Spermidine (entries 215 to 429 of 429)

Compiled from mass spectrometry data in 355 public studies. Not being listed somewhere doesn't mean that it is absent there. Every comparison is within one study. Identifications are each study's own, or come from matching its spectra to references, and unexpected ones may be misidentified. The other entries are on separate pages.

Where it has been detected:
  4T1 cells (Mus musculus): 1 study
  cecum (Mus musculus with Escherichia coli): 1 study
  hematopoietic stem and progenitor cells (Mus musculus): 1 study
  cecum (Mus musculus with microbial community): 1 study
  cerebrospinal fluid (Mus musculus): 1 study
  subcutaneous adipose tissue (Mus musculus): 1 study
  cerebral cortex (Mus musculus): 1 study
  spleen B cells (Mus musculus): 1 study
  hypothalamus neurons (Mus musculus): 1 study
  tumor-associated myeloid cells (Mus musculus): 1 study
  blood CD8+ T cells (Mus musculus): 1 study
  spleen and lymph node CD8+ T cells (Mus musculus): 1 study
  hippocampus (Mus musculus): 1 study
  cortex (Mus musculus): 1 study
  dorsal vagal complex (Mus musculus): 1 study
  peripheral blood mononuclear cells (Mus musculus): 1 study
  spleen macrophages (Mus musculus): 1 study
  liver macrophages (Mus musculus): 1 study
  cultured kidney cells (Mus musculus): 1 study
  colon mucosa (Mus musculus): 1 study
  CAR-T cells (Mus musculus): 1 study
  CD8 CAR-T cells (Mus musculus): 1 study
  microglia (Mus musculus): 1 study
  stomach contents (Mus musculus): 1 study
  proximal small intestine contents (Mus musculus): 1 study
  mid small intestine contents (Mus musculus): 1 study
  distal small intestine contents (Mus musculus): 1 study
  bronchoalveolar lavage fluid (Mus musculus): 1 study
  bone marrow-derived macrophages (Mus musculus with Escherichia coli): 1 study
  3T3-L1 cells (Mus musculus): 1 study
  CD4+ T cells (Mus musculus): 1 study
  small intestine lumen (Mus sp.): 1 study
  edible part (Musa acuminata): 1 study
  leaf (Nicotiana benthamiana): 1 study
  leaf (Ocimum basilicum): 1 study
  blood serum (Oncorhynchus mykiss): 1 study
  skeletal muscle (Oryctolagus cuniculus): 1 study
  leaf (Oryza sativa): 1 study
  grain (Oryza sativa): 1 study
  flag leaf (Oryza sativa): 1 study
  rumen fluid (Ovis aries): 1 study
  cultured cells (Penicillium sp.): 1 study
  leaf (Piper): 1 study
  plant extract (Piper fimbriulatum): 1 study
  leaf (Piper methysticum): 1 study
  infected red blood cells (Plasmodium falciparum with Homo sapiens): 1 study
  plant tissue (Polygonatum cyrtonema): 1 study
  leaf (Populus tremula x Populus tremuloides): 1 study
  cultured cells (Porphyromonas gingivalis): 1 study
  edible part (Prunus persica): 1 study
  cultured cells (Pseudomonas aeruginosa): 1 study
  cecum (Rattus norvegicus): 1 study
  feces (Rattus norvegicus): 1 study
  brain (Rattus norvegicus): 1 study
  duodenum (Rattus norvegicus): 1 study
  ileum (Rattus norvegicus): 1 study
  amniotic fluid (Rattus norvegicus): 1 study
  esophageal epithelium (Rattus norvegicus): 1 study
  gastrocnemius muscle (Rattus norvegicus): 1 study
  kidney (Rattus norvegicus): 1 study
  spleen (Rattus norvegicus): 1 study
  lung (Rattus norvegicus): 1 study
  brown adipose tissue (Rattus norvegicus): 1 study
  cerebral cortex (Rattus norvegicus): 1 study
  cultured cells (Salmonella enterica subsp. enterica serovar Typhimurium): 1 study
  plant tissue (Scutellaria barbata): 1 study
  plant tissue (Selaginella moellendorffii): 1 study
  ovary (Solanum lycopersicum): 1 study
  fruit core (Solanum lycopersicum): 1 study
  fruit endocarp (Solanum lycopersicum): 1 study
  leaf (Solanum lycopersicum): 1 study
  fruit locular tissue (Solanum lycopersicum): 1 study
  fruit mesocarp (Solanum lycopersicum): 1 study
  fruit placenta (Solanum lycopersicum): 1 study
  seed (Solanum lycopersicum): 1 study
  seedling (Solanum lycopersicum): 1 study
  fruit skin (Solanum lycopersicum): 1 study
  stem (Solanum lycopersicum): 1 study
  edible part (Solanum lycopersicum): 1 study
  fruit (Solanum lycopersicum): 1 study
  edible part (Solanum tuberosum): 1 study
  edible part (Spinacia oleracea): 1 study
  cultured cells (Staphylococcus aureus): 1 study
  cultured cells (Streptomyces clavuligerus): 1 study
  liver (Sus scrofa): 1 study
  blood plasma (Tamiasciurus hudsonicus): 1 study
  flag leaf (Triticum aestivum): 1 study
  cultured cells (Vibrio cholerae): 1 study
  seed (Vigna unguiculata): 1 study
  wine (Vitis vinifera): 1 study
  tadpole (Xenopus tropicalis): 1 study
  tail (Xenopus tropicalis): 1 study
  gut (microbial community with Mus musculus): 1 study
  small intestine contents (microbial community with Mus musculus): 1 study
  cecal contents (microbial community with Mus musculus): 1 study
  feces (microbial community): 1 study
  vinegar (microbial community): 1 study
  feces (microbial community with Canis lupus): 1 study
  feces (microbial community with Felis chaus): 1 study
  feces (microbial community with Gorilla gorilla): 1 study
  feces (microbial community with Nasua nasua): 1 study
  cultured cells (fungal symbiont): 1 study

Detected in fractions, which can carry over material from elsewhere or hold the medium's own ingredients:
  egg, polar extract (Apis mellifera): 1 study
  cultured cells, culture medium (Escherichia coli): 1 study
  breast milk, fat fraction (Homo sapiens): 1 study
  breast milk, skim fraction (Homo sapiens): 1 study
  endometrial mesenchymal stem cells, culture medium (Homo sapiens): 1 study
  HT-29 cells, culture medium (Homo sapiens): 1 study
  Caco-2 cells, culture medium (Homo sapiens): 1 study
  cardiac fibroblasts, culture medium (Homo sapiens): 1 study
  HL-1 cells, culture medium (Mus musculus): 1 study
  culture medium (Mus musculus): 1 study
  HEC-1-A cells, culture medium (Streptococcus pyogenes with Homo sapiens): 1 study
  cultured cells, culture medium (Veillonella parvula): 1 study
  culture medium (microbial community with Mus musculus): 1 study
  reactor water, culture medium (microbial community): 1 study

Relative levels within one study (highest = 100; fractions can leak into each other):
  Canis lupus familiaris: rectum 100, ileum 42, colon 28, duodenum 9

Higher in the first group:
  human A375 melanoma cells; ranolazine vs no ranolazine in vemurafenib-resistant cells: 3.6-fold (n=4)
  EDTA blood plasma of 10-month-old male db/db mice vs EDTA blood plasma of 10-month-old male db/m mice; db/db diabetic vs db/m control, both at night (ZT17): 3.6-fold (n=3)
  blood plasma of mice; 11 Gy irradiation vs not irradiated, saline-infused: 2.6-fold (n=4)
  plasma of male Yorkshire swine; DCBI injury and hemorrhagic shock vs sham, 0 min after end of shock: 3.9-fold (n=5)
  plasma of adult rhesus macaques; SIV infection (14 days) vs uninfected, both on caloric restriction: 2-fold (n=6)
  serum of adult male C57BL/6J mice; ozone vs air exposure, both on normal drinking water: 5.8-fold (n=8)
  serum of adult male C57BL/6J mice; antibiotic cocktail vs normal drinking water, both exposed to air: 2.2-fold (n=7)
  serum of adult mice; lung epithelial KrasG12D induction vs wild type, both given tamoxifen: 3.1-fold (n=5)
  serum of adult humans with gallstone disease vs serum of adult humans; gallstone disease with Liver-Gallbladder Damp-Heat syndrome vs healthy: 3-fold (n=28)
  serum of adults with cholelithiasis vs serum of adults; cholelithiasis with Liver Qi Stagnation syndrome vs healthy: 2.6-fold (n=30)
  serum of adults with cholelithiasis vs serum of adults; cholelithiasis with Liver-Gallbladder Damp-Heat syndrome vs healthy: 2.8-fold (n=28)
  bone marrow-derived macrophages differentiated in culture from mice; heat-killed vs live E. coli (18 h), wild type: 2.2-fold (n=7)
  bone marrow-derived macrophages differentiated in culture from mice; heat-killed vs live E. coli (6 h), wild type: 2.2-fold (n=7)
  in vitro differentiated CD4+ T cells from wild-type C57BL/6 mice; Th17 conditions vs no added cytokines, wild type: 1.8-fold (n=3)
  activated CD8+ T cells from mouse spleen and lymph nodes, cultured in vitro; serine-free vs serine-replete medium, in wild-type cells: 2.1-fold (n=3)
  cecal contents of 129S6/SvEvTac mice; high-fat diet (placebo water) vs chow diet: 4.1-fold (n=4)
  cecal contents of C57BL/6J mice; high-fat diet (placebo water) vs chow diet: 11-fold (n=3)
  cecal content of cefoperazone-treated adult C57BL/6 mice; 30 h after C. difficile challenge vs before challenge: 1.9-fold (n=7)
  cecal contents of C57BL/6 mice; DSS colitis (1.5% DSS for 5 days) vs control: 2.8-fold (n=5)
  cecal contents of adult male Swiss Webster mice; conventional microbiota vs germ-free: 3-fold (n=3)
  cecal contents of adult male Swiss Webster mice; Bacteroides thetaiotaomicron mono-colonization vs germ-free: 6.1-fold (n=4)
  cecal contents of adult male Swiss Webster mice; Clostridium sporogenes mono-colonization vs germ-free: 2.4-fold (n=4)
  cecal contents of BALB/c mice colonized with a 14-member synthetic human gut microbiota; fiber-rich vs fiber-free diet, both colonized with 14SM: 3.3-fold (n=4)
  cecal contents of BALB/c mice colonized with a 14-member synthetic human gut microbiota vs cecal contents of germ-free BALB/c mice; 14SM colonization vs germ-free, both on fiber-free diet: 9.9-fold (n=4)
  cecal contents of BALB/c mice colonized with a 14-member synthetic human gut microbiota vs cecal contents of germ-free BALB/c mice; 14SM colonization vs germ-free, both on fiber-rich diet: 36-fold (n=4)
  brain cortex of rats; 10 mg/kg ZL006 vs vehicle, in the post-stroke depression model: 3.2-fold (n=6)
  luminal contents of the colon of C57BL/6 mice; amoxicillin vs vehicle: 3.2-fold (n=5)
  feces of germ-free C57BL/6 mice; Bacteroides acidifaciens colonization vs germ-free: 2.4-fold (n=4)
  feces of adult male Swiss Webster mice; conventional microbiota vs germ-free: 3.8-fold (n=3)
  feces of adult male Swiss Webster mice; Bacteroides thetaiotaomicron mono-colonization vs germ-free: 4.9-fold (n=4)
  feces of adult male Swiss Webster mice; Clostridium sporogenes mono-colonization vs germ-free: 1.9-fold (n=4)
  stool of mice; 7 Gy irradiation vs not irradiated, both after saline infusion: 5.2-fold (n=4)
  stool of mice; 8 Gy irradiation vs not irradiated, both after saline infusion: 6.9-fold (n=4)
  stool of mice; 10 Gy irradiation vs not irradiated, both after saline infusion: 2.9-fold (n=4)
  stool of mice; 7 Gy irradiation vs not irradiated, both after iron dextran infusion: 3.9-fold (n=4); this study has 3 more such comparisons
  feces of mice; acute 5% CCl4 (single dose) vs olive oil control: 1.7-fold (n=6)
  stool of people with primary Clostridioides difficile infection; week 4 vs week 1 after diagnosis: 1.6-fold (n=36)
  gastrocnemius muscle of 11-week-old male C57BL/6J mice; 7 days hindlimb immobilization vs control: 1.8-fold (n=4)
  gastrocnemius muscle of 4-month-old male C57BL/6J mice; 48 h fasting vs control: 1.8-fold (n=4)
  heart of symptomatic mice; CHCHD10 S59L/+ knock-in vs wild type: 5.2-fold (n=12)
  heart tissue of mice; transverse aortic constriction vs sham surgery, both on vehicle: 2.9-fold (n=4)
  heart ventricle of male mice; Rev-erbα/β cardiomyocyte knockout vs wild type, both on chow diet: 4.3-fold (n=3)
  heart ventricle of male mice; Rev-erbα/β cardiomyocyte knockout vs wild type, both on high-fat high-sucrose diet: 2.8-fold (n=3)
  heart ventricles of 10-week-old male mice; Rev-erb alpha/beta cardiomyocyte knockout vs wild type, both harvested at ZT18: 3.3-fold (n=3)
  heart ventricles of 10-week-old male mice; ZT18 vs ZT6 in Rev-erb knockout: 12-fold (n=3)
  kidney cortex of male Sprague Dawley rats; severe hyperglycemia (streptozotocin diabetes, standard insulin) vs non-diabetic control: 2.3-fold (n=12)
  leaves of in vitro cultured hybrid aspen T89 shoots; 2.0% PEG6000 vs no PEG6000 in wild type: 1.7-fold (n=5)
  fourth leaves of 8-day-old rice (Oryza sativa Japonica cv. Kitaake) plants; MIPS (RINO1) overexpression vs wild type, 12 h in MS solution without NaCl: 1.6-fold (n=6)
  liver of 1-year-old rats; human amylin transgenic (HIP) vs wild type: 1.7-fold (n=10)
  liver of C57BL/6 mice; day 1 vs day 7 after birth: 3-fold (n=3)
  filtered water from membrane biofilm reactors degrading CTAB, composite and polypropylene membranes pooled; no added ammonium vs 3 g/L ammonium, both with 160 mg/L CTAB at high oxygen pressure: 1.7-fold (n=6)
  right ventricular free wall of adult male rats; monocrotaline with vehicle vs control: 2.3-fold (n=10)
  spleen of mice; 10 Gy irradiation vs not irradiated, both iron-infused: 1.8-fold (n=5)
  urine of adults with cholelithiasis vs urine of adults; cholelithiasis with Liver-Gallbladder Damp-Heat syndrome vs healthy: 2.1-fold (n=28)
  uterine fluid of Holstein dairy cows; cows with metritis vs matched cows without metritis, on the day of metritis diagnosis: 4.4-fold (n=52)

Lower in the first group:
  serum of adult people; Crohn disease vs non-IBD controls: 1.6-fold (n=20)
  serum of children; Plasmodium falciparum malaria vs before infection: 2-fold (n=99)
  bone marrow-derived macrophages from mice; Hif1a knockout vs wild type, both untreated: 1.8-fold (n=4)
  bone marrow-derived macrophages from C57BL/6J mice; IL-4 (20 ng/ml, 16 h) vs untreated, in wild-type: 3.2-fold (n=4)
  bone marrow-derived macrophages differentiated in culture from mice; live E. coli (18 h) vs untreated, wild type: 2.2-fold (n=3)
  bronchoalveolar lavage fluid of adult male C57BL/6 mice; bleomycin (2 weeks) vs saline: 4-fold (n=6)
  bronchoalveolar lavage fluid of adult male C57BL/6 mice; bleomycin (4 weeks) vs saline: 3.1-fold (n=6)
  activated CD8+ T cells from mouse spleen and lymph nodes, cultured in vitro; GOT1 knockout vs wild type, in serine-free medium: 1.6-fold (n=3)
  cecal contents of 129S1/SvImJ mice; metronidazole vs placebo, both on high-fat diet: 13-fold (n=4)
  cecal contents of 129S1/SvImJ mice; vancomycin vs placebo, both on high-fat diet: 14-fold (n=4)
  cecal contents of C57BL/6J mice; metronidazole vs placebo, both on high-fat diet: 22-fold (n=4)
  cecal contents of C57BL/6J mice; vancomycin vs placebo, both on high-fat diet: 27-fold (n=4)
  brain cortex of rats; post-stroke depression model vs sham operation: 1.7-fold (n=6)
  Salmonella Typhimurium ATCC 14028 cells grown in Luria-Bertani medium; LPM virulence-inducing medium (4 h) vs LB rich medium: 5-fold (n=3)
  Salmonella Typhimurium ATCC 14028 cells grown in Luria-Bertani medium; LPM virulence-inducing medium (20 h) vs LB rich medium: 8.7-fold (n=3)
  cells of Staphylococcus aureus hVISA strain MM66; VISA mutant 2 vs parent strain MM66: 1.7-fold (n=3)
  cells of Staphylococcus aureus hVISA strain MM66; VISA mutant 3 vs parent strain MM66: 1.9-fold (n=3)
  flag leaves of bread wheat cultivar Sonalika; high temperature vs control temperature, 7 days: 2.9-fold (n=6)
  flag leaves of stay-green bread wheat genotype; high temperature vs control temperature, 7 days: 2-fold (n=6)
  flag leaves of stay-green bread wheat genotype; high temperature vs control temperature, 10 days: 1.5-fold (n=6)
  gastrocnemius muscle of male C57BL/6J mice; aged (28 months) vs young (8 weeks): 1.7-fold (n=5)
  kidney cortex of male Sprague Dawley rats; moderate hyperglycemia (intensive insulin) vs severe hyperglycemia (standard insulin) in streptozotocin diabetes: 1.6-fold (n=12)
  rosette leaves of 3-week-old Arabidopsis thaliana Col-0 (DR5 line) plants; drought for 14 days vs well-watered, hda6 mutant: 1.7-fold (n=4)
  liver of female rats; involution day 8 vs lactation day 10: 1.7-fold (n=5)
  liver of female rats; involution day 10 vs lactation day 10: 2-fold (n=4)
  liver of C57BL/6 mice; day 21 vs day 7 after birth: 7.1-fold (n=5)
  liver of C57BL/6 mice; day 28 vs day 7 after birth: 4.8-fold (n=5)
  liver of C57BL/6 mice; day 56 vs day 7 after birth: 6-fold (n=5)
  liver of adult mice; iron dextran infusion vs saline infusion, without irradiation: 3.5-fold (n=4)
  liver of mice; acute 5% CCl4 vs olive oil control: 1.7-fold (n=6)
  human NCI/ADR-RES cancer cells vs human OVCAR-8 ovarian cancer cells; chemoresistant NCI/ADR-RES vs chemosensitive parental OVCAR-8 cells: 1.9-fold (n=4)
  quadriceps muscle of 6-month-old male DBA/2J-mdx mice; once-daily prednisone vs vehicle: 6.4-fold (n=3)
  red blood cells of mice; 7 Gy irradiation vs not irradiated, after saline infusion: 13-fold (n=4)
  red blood cells of mice; 8 Gy irradiation vs not irradiated, after saline infusion: 9.1-fold (n=4)
  red blood cells of mice; 9 Gy irradiation vs not irradiated, after saline infusion: 13-fold (n=4)
  red blood cells of mice; 10 Gy irradiation vs not irradiated, after saline infusion: 12-fold (n=4); this study has 6 more such comparisons
  human A+ erythrocyte cultures (pellets); Babesia divergens infection vs uninfected: 3.2-fold (n=5)
  red blood cells of adult male C57BL/6 mice; Prdx2 knockout vs wild type, biotin-labelled cells at 15 days: 2.3-fold (n=4)
  red blood cells of adult male C57BL/6 mice; 20 days vs 8 days after biotin labelling, wild-type biotin-labelled cells: 2.2-fold (n=4)
  red blood cells of adult male C57BL/6 mice; 20 days vs 8 days after biotin labelling, Prdx2 knockout biotin-labelled cells: 2.5-fold (n=4)
  right ventricular free wall of adult male rats; SC144 vs vehicle, both in monocrotaline rats: 2.4-fold (n=10)
  splenic B cells isolated from mice; SCAP knockout vs wild type, anti-CD40 24 h: 1.6-fold (n=4)
  Gr1-positive tumor-associated myeloid cells isolated by magnetic beads from brain tumors of glioma-bearing mice; radiation plus nanoparticle therapy vs radiation alone: 2-fold (n=3)